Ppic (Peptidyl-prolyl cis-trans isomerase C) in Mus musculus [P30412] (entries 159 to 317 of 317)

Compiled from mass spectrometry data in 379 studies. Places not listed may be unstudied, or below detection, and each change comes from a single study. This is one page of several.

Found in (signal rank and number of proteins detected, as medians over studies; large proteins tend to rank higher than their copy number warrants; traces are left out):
* retina [rank 4000 of 6800 (2 studies, 3700 to 4200)]
* cancer-associated fibroblasts [rank 3600 of 5500 (1 study)]
* iKras PDAC cells [rank 3500 of 5100 (1 study)]
* cortical neurons [rank 4200 of 6900 (1 study)]
* dorsal root ganglion [rank 4500 of 7900 (3 studies, 3200 to 4800)]
* thymus [rank 4500 of 7900 (2 studies, 4000 to 5100)]
* hippocampus [rank 4400 of 7200 (2 studies, 4200 to 4500)]
* forebrain [rank 4500 of 7600 (1 study)]
* intestinal epithelial cells [rank 4600 of 7300 (1 study)]
* cortex [rank 4600 of 6700 (1 study)]

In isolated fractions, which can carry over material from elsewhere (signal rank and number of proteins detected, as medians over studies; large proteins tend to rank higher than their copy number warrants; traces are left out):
* embryonic fibroblasts, culture medium [rank 52 of 2300 (2 studies, 38 to 66)]
* brain endothelial cells, culture medium [rank 72 of 2000 (1 study)]
* pancreatic cancer cells, culture medium [rank 130 of 2800 (1 study)]
* dental epithelium, nucleus [rank 110 of 2000 (1 study)]
* small intestinal epithelial cells, membranes [rank 240 of 6400 (1 study)]
* blood serum, chylomicrons [rank 63 of 320 (1 study)]
* dental epithelium, cytoplasm [rank 100 of 790 (1 study)]
* 8661 pancreatic cancer cells, culture medium [rank 190 of 2600 (1 study)]
* blood serum, LDL [rank 79 of 400 (1 study)]
* fibroblasts, culture medium [rank 180 of 1900 (2 studies, 150 to 200)]
* 9091 pancreatic cancer cells, culture medium [rank 220 of 2700 (1 study)]
* Melan-A cells, extracellular vesicles [rank 120 of 830 (1 study)]
* keratinocytes, culture medium [rank 79 of 330 (1 study)]
* blood plasma, VLDL [rank 69 of 240 (1 study)]
* reprogrammed hepatocytes, culture medium [rank 200 of 1700 (1 study)]
* gonadal white adipocytes, culture medium [rank 520 of 6900 (1 study)]
* small intestinal epithelial cells, cytosol [rank 490 of 4900 (1 study)]
* embryonic fibroblasts, membranes [rank 460 of 3700 (1 study)]
* cancer-associated fibroblasts, culture medium [rank 460 of 3400 (1 study)]
* brain endothelial cells, extracellular vesicles [rank 590 of 4900 (1 study)]
* Tm1 cells, culture medium [rank 260 of 940 (1 study)]
* cultured cancer cell lines, extracellular vesicles [rank 320 of 1400 (1 study)]
* B16-F10 cells, extracellular vesicles [rank 340 of 1400 (2 studies, 320 to 350)]
* blood serum, VLDL [rank 280 of 960 (1 study)]
* tail tendon, soluble fraction [rank 470 of 2600 (1 study)]
* C2C12 cells, cytoplasm [rank 780 of 6900 (1 study)]
* brain microvessels, microvascular fragments [rank 900 of 9100 (1 study)]
* 3T3-J2 fibroblasts, culture medium [rank 320 of 1100 (1 study)]
* MC38 cells, culture medium [rank 400 of 1800 (1 study)]
* lung, extracellular vesicles [rank 510 of 2600 (1 study)]
* E0771 LM2 cells, plasma membrane [rank 580 of 3300 (1 study)]
* C2C12 myotubes, culture medium [rank 360 of 1200 (1 study)]
* kidney, extracted fraction [rank 540 of 2300 (1 study)]
* skeletal muscle, soluble fraction [rank 660 of 3100 (1 study)]
* cortical cultures, culture medium [rank 620 of 2500 (1 study)]
* cortical cultures, culture medium (Mus musculus with Human alphaherpesvirus 1) [rank 710 of 2600 (1 study)]
* astrocytes, culture medium [rank 840 of 3400 (1 study)]
* bone marrow, membranes [rank 1500 of 8900 (1 study)]
* C2C12 cells, nucleus [rank 1300 of 5800 (1 study)]

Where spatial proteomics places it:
* plasma membrane (UniProt gives cytoplasm) [E14TG2a cells]
* endoplasmic reticulum (UniProt gives cytoplasm) [cortical neurons]

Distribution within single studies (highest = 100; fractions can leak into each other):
* kidney 100, liver 15, brain 12
* kidney 100, lung 34
* BV-2 cells 100, cultured microglia 19
* kidney 100, brain 28, liver 21
* lung 100, stomach 65, subcutaneous white adipose tissue 61, gonadal adipose tissue 61, down to liver 11
* paw skin 100, sciatic nerve 43, dorsal root ganglion 19
* fractions of neural stem cells: whole 100, nucleus 96, cytosol 49
* somites 100, anterior presomitic mesoderm 78, posterior presomitic mesoderm 47

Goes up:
* low-quality vs standard-quality feeder layer, medium at 6 h, in conditioned medium of lethally irradiated mouse 3T3-J2 fibroblast feeder cells: 2.7x (n=3)
* low-quality vs standard-quality feeder layer, medium at 16 h, in conditioned medium of lethally irradiated mouse 3T3-J2 fibroblast feeder cells: 7.8x (n=3)
* high-fat diet vs normal chow diet, in aorta arch of adult male Ldlr-/- mice: 3.7x (n=5)
* angiotensin II infusion vs saline, in aorta segments of adult male Ldlr-/- mice: 11x (n=48)
* high-fat diet vs regular chow diet, 3 months, in aorta of Ldlr-deficient mice: 3.3x (n=4)
* high-fat diet vs regular chow diet, 6 months, in aorta of Ldlr-deficient mice: 4.8x (n=4)
* smooth muscle Srf knockout vs Cre-negative control, in whole aorta of Srf-floxed mice treated with tamoxifen: 1.6x (n=6)
* angiotensin II infusion vs no angiotensin II, in control mice, in whole aorta of Srf-floxed mice treated with tamoxifen: 2x (n=6)
* Compound 27 Elovl1 inhibitor (5 days) vs vehicle, in cytoplasmic fraction of bone marrow cells from INR leukemic mice co-cultured with bone marrow endothelial cells: 2x (n=3)
* Compound 27 Elovl1 inhibitor (7 days) vs vehicle, in membrane fraction of bone marrow cells from INR leukemic mice co-cultured with bone marrow endothelial cells: 2.5x (n=3)
* high-fat diet vs normal chow diet, in interscapular brown adipose tissue of mice: 1.5x (n=4)
* Emc3 knockout vs floxed control, in brown adipose tissue of mice: 1.6x (n=3)
* Igf2 GGCT motif deletion vs wild type, in C2C12 mouse myoblast cell lysates: 1.6x
* AICAR (0.5 mM, 6 h) vs untreated, in conditioned serum-free medium of differentiated C2C12 myotubes: 1.9x (n=5)
* CD3/CD28 activation for 48 h vs non-stimulated, empty vector, in primary CD4+ T cells from mice transduced with an empty vector: 1.7x (n=4)
* CD3/CD28 stimulation for 48 h vs not stimulated, Foxk1 knockout, in CD8+ T cells from wild-type mice: 1.7x (n=4)
* neonatal vs normal-hearing adult, in cochleae of male BALB/c mice vs cochleae of adult male BALB/c mice: 13x (n=3)
* Yamanaka factor induction (i4F-NES) vs control, in cortex of E15.5 mouse embryos: 2.1x (n=4)
* 2i + LIF medium vs serum + LIF medium, in 46C mouse embryonic stem cells: 1.6x (n=2)
* nephrin immunization vs PBS control, in isolated glomeruli from kidneys of mice: 1.6x (n=6)
* cardiac-specific Cox10 knockout vs wild type, in heart of young mice: 1.6x (n=5)
* high-fat diet-induced obesity vs chow-fed control, in inguinal white adipose tissue of adult male C57BL/6J mice: 1.9x (n=5)
* unilateral ureteral obstruction vs sham operation, in kidney of adult mice: 2x (n=5)
* Slc33a1 knockout with empty vector vs Slc33a1 cDNA add-back, in Slc33a1 knockout KPK mouse lung cancer cells: 2.3x (n=3)
* high-fat diet, L-NAME and chronic hypoxia vs standard chow diet, in left ventricle of adult mice: 1.7x (n=5)
* Slc6a6 (TauT) knockout vs wild type, in Lin-negative leukemia stem cells sorted from spleens of leukemic mice: 5.2x (n=5)
* CDAHFD vs regular chow, in liver of mice: 1.6x (n=6)
* CCl4 vs olive oil control, in liver of male C57BL/6 mice: 2.9x (n=3)
* advanced NASH (fibrotic) vs normal, in liver of mice: 2.9x (n=8)
* hepatocyte-specific Atg7 knockout vs control, in cytoplasmic fraction of livers from 3-month-old C57BL/6 mice: 4.6x
* hepatocyte Atg7 knockout with p62 S351A vs control, in cytoplasmic fraction of livers from 3-month-old C57BL/6 mice: 11x
* bleomycin-induced fibrosis at day 28 vs healthy day 0, in lung tissue of mice: 2.1x (n=4)
* bleomycin vs saline, in Vcan heterozygous mice, in lung tissue of mice: 3.8x (n=3)
* bleomycin (21 days) vs PBS, in wild type, in lung of adult C57BL/6J mice: 1.4x (n=3)
* day 21 vs day 7 of osteogenic differentiation, in matrix vesicles isolated from extracellular matrix of MC3T3-E1 mouse osteoblast cultures: 2.4x (n=3)
* 4F mini-oocytes (day 21) vs in vivo fully grown oocytes, in oocyte-like cells (mini-oocytes) induced in culture from mouse embryonic stem cells vs fully grown oocytes collected from ovaries of mice: 1.9x (n=3)
* beta-cell Vps41 knockout vs floxed control, in pancreatic islets of female mice: 3.7x (n=3)
* treated vs untreated, in proximal colon of mice: 1.8x (n=8)
* high-fat diet, L-NAME and chronic hypoxia vs standard chow diet, in right ventricle of adult mice: 2.6x (n=4)
* chronic hypoxia vs standard chow diet (normoxia), in right ventricle of adult mice: 2.2x (n=4)
* chronic hypoxia added to high-fat diet and L-NAME vs high-fat diet and L-NAME alone, in right ventricle of adult mice: 2x (n=5)
* zygotene vs leptotene spermatocytes, in sorted male germ cells from mouse testis: 7.8x (n=3)
* smooth muscle-specific LRP1 knockout vs wild type, in superior mesenteric artery of 14-week-old mice: 2.3x (n=4)
* Mov10l1 conditional knockout vs littermate control, in testes of adult mice: 2.5x (n=5)
* proximal tubule megalin deletion vs Cre-negative control, before cardiac arrest and CPR, in 24 h urine collections from adult LRP2(fl/fl);apoE-Cre mice: 11x (n=2)

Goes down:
* day 15 vs day 13, in amniotic fluid of mouse fetuses: 1.5x (n=3)
* FOXO inhibitor vs none, both with L-carnitine under mTOR inhibitor for 5 days, in single pre-implantation mouse embryos: 1.8x (n=5)
* 5 days after Trypanosoma brucei brucei infection vs before infection, in haptoglobin-knockout mice, in blood plasma of haptoglobin-knockout mice: 3.6x (n=4)
* 12 days after Trypanosoma brucei brucei infection vs before infection, in control Black mice, in blood plasma of C57BL/6 (Black) mice: 2.6x (n=3)
* 12 days after Trypanosoma brucei brucei infection vs before infection, in haptoglobin-knockout mice, in blood plasma of haptoglobin-knockout mice: 3.7x (n=3)
* H. pylori gavage (4 weeks) vs water gavage, in serum of mice: 4.2x (n=6)
* 4 weeks vs 1 week of age, in brain of C57BL/6J mice: 4.3x (n=9)
* LPS (48 h) vs unchallenged, wild type mice, in bronchoalveolar lavage fluid of mice: 4.2x
* LPS (48 h) vs unchallenged, mannose receptor knockout mice, in bronchoalveolar lavage fluid of mice: 3.2x
* sorafenib vs DMSO, in C2C12 mouse myotubes: 1.6x (n=3)
* doxycycline (4.5 h) vs untreated, both restimulated with anti-CD3, in mouse cytotoxic T lymphocytes (CD8+ effector T cells) expanded in culture: 2x (n=4)
* oxaliplatin (25 uM, 48 h) vs vehicle, in cultured dorsal root ganglion explants of adult wild-type mice: 1.6x (n=4)
* Lonp1 siRNA knockdown vs non-targeting siRNA, both in Clpp knockout cells, in immortalized mouse embryonic fibroblasts: 1.7x (n=3)
* 24 h of epiblast-like cell induction vs untreated, in mouse embryonic stem cells (E14TG2a) differentiated towards epiblast-like cells: 1.8x (n=4)
* 48 h of epiblast-like cell induction vs untreated, in mouse embryonic stem cells (E14TG2a) differentiated towards epiblast-like cells: 3.2x (n=4)
* 72 h of epiblast-like cell induction vs untreated, in mouse embryonic stem cells (E14TG2a) differentiated towards epiblast-like cells: 3.4x (n=4)
* serum/LIF steady state vs 2iL ground state, in mouse E14Tg2a embryonic stem cells: 1.7x (n=3)
* epiblast-like stem cells (72 h) vs 2iL ground state, in mouse E14Tg2a embryonic stem cells: 2.5x (n=3)
* 2iL to serum/LIF for 3 days vs 2iL, in mouse E14Tg2a embryonic stem cells: 2.9x (n=3)
* 2iL to serum/LIF for 7 days vs 2iL, in mouse E14Tg2a embryonic stem cells: 3x (n=3)
* epiblast-like cells (48 h differentiation) vs naive embryonic stem cells, both wild type, in epiblast-like cells differentiated for 48 h from mouse J1 embryonic stem cells vs naive mouse J1 embryonic stem cells cultured in 2i/LIF: 1.7x (n=3)
* Elp3 knockout vs control, both with 50 nM rapamycin, in mouse EPP2 pancreatic cancer cells with doxycycline-induced Cas9: 1.6x (n=5)
* 50 nM rapamycin (40 h) vs DMSO in Elp3 knockout cells, in mouse EPP2 pancreatic cancer cells with doxycycline-induced Cas9: 1.7x (n=5)
* medium from Atg7 knockout adipocytes vs medium from wild type adipocytes, both on high-fat diet, in medium conditioned for 24 h by gonadal white adipose tissue adipocytes from high-fat-diet-fed mice: 2.1x (n=4)
* Kdm5b knockout pool vs wild type, in immortalized adult-derived mouse microglial (IMG) cells: 2.3x (n=3)
* Kdm5b knockout pool vs wild type, both untreated, in immortalized adult-derived mouse microglial (IMG) cells: 2.3x (n=3)
* Kdm5b knockout pool vs wild type, both with 50 mM ethanol for 24 h, in immortalized adult-derived mouse microglial (IMG) cells: 1.7x (n=3)
* Kdm5b knockout pool vs wild type, both with interleukin-4 for 24 h, in immortalized adult-derived mouse microglial (IMG) cells: 2.2x (n=3)
* Kdm5b knockout pool vs wild type, both with LPS for 24 h, in immortalized adult-derived mouse microglial (IMG) cells: 1.6x (n=3)
* NPLC0393 vs no NPLC0393, both with CCl4, in liver of male C57BL/6 mice: 1.9x (n=3)
* 4 weeks vs 1 week of age, in liver of C57BL/6J mice: 3x (n=10)
* 450 mOsm/l medium vs 350 mOsm/l control, both at 37 °C, in quiescent primary lung fibroblasts from mice, grown to confluence in culture: 3.1x (n=2)
* LPS (100 ng/ml, 24 h) vs untrained, in macrophages differentiated in culture from mouse Hoxb8 progenitors with M-CSF: 2.1x (n=4)
* osmotic stress (sucrose 450 mosm/L, 24 h) vs control medium, both Bpgm knockdown, in mouse embryonic fibroblast (MEF) cells: 1.6x (n=5)
* Ndufs4 knockout vs non-targeting control, in allograft tumors of mouse melanoma cells grown in C57BL/6 mice: 1.6x (n=4)
* E15.5 vs E14, in neocortex lysate of CD-1 mice: 2.6x (n=3)
* 14-week-old vs 4-week-old females, in paw skin (dermis and epidermis) of C57BL/6J mice: 3.6x (n=4)
* 24 h 2D culture of primary hepatocytes vs whole liver, in primary hepatocytes isolated from liver of adult male C57BL/6NTac mice and 2D-cultured vs liver of adult male C57BL/6NTac mice: quantified only in Liver (n=8)
* DMXAA (4 h) vs DMSO, in serum-free conditioned medium of mouse RAW264.7 macrophage cells: 1.6x (n=3)
* IFN-γ and LPS (24 h) vs untreated, in mouse RAW264.7 macrophage cell line: 2.4x (n=3, technical repeats)
* repeated LPS stimulation (LPS-tolerant) vs single LPS stimulation, in serum-free culture medium (secretome) of mouse RAW264.7 macrophages: 3.7x (n=4)
* 14-week-old vs 4-week-old females, in sciatic nerve of C57BL/6J mice: 3.9x (n=3)
* old vs young, in back skin of mice: 1.7x (n=4)
* imiquimod with vehicle gel vs vehicle gel only, in back skin of adult mice: 1.5x (n=6)
* retinoic acid (36 h) vs untreated, in in vitro cultured undifferentiated spermatogonia from mouse testis: 1.4x (n=3)
* 4 weeks vs 1 week of age, in spleen of C57BL/6J mice: 1.6x (n=10)
* cold (5 °C) vs thermoneutral (30 °C), 3 weeks, in subcutaneous white adipose tissue of male C57BL/6J mice: 1.5x (n=5)

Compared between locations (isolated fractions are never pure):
* brain capillary fraction vs whole brain lysate, in Mus musculus: 15x higher (n=4)
* kidney vs brain, in Mus musculus: 8.5x higher (n=2)
* kidney vs brain, in Mus musculus: 3.5x higher (n=2)
* kidney vs liver, ZT4, in Mus musculus nuclear extract: 14x higher (n=3)
* lung vs kidney, in Mus musculus: 2.9x lower (n=3)
* nucleus vs cytosol, in mouse neural stem cells: 1.9x higher (n=4)
* podocytes vs endothelial cells, in Mus musculus: 2x lower (n=5)
* tendon vs central muscle, in soleus muscle of mice, dissected into parts: 3.7x higher (n=4)